**BSG, Basigin in Macaca mulatta [A0A5F8AUS2]**

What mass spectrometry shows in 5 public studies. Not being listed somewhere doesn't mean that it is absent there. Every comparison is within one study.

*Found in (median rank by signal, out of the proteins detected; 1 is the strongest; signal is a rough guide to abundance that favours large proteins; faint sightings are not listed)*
seminal plasma — #220 of 1600 (1 study)
ileocecum — #730 of 5300 (1 study)
primary visual cortex — #480 of 1200 (1 study)
duodenum — #1200 of 5900 (1 study)
dorsolateral prefrontal cortex — #590 of 1100 (1 study)
cerebrospinal fluid — #510 of 750 (1 study)
entorhinal cortex — #680 of 1300 (1 study)

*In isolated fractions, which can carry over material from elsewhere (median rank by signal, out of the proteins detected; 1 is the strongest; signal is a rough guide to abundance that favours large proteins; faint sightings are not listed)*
amniotic fluid, depleted of abundant proteins — #260 of 1300 (1 study)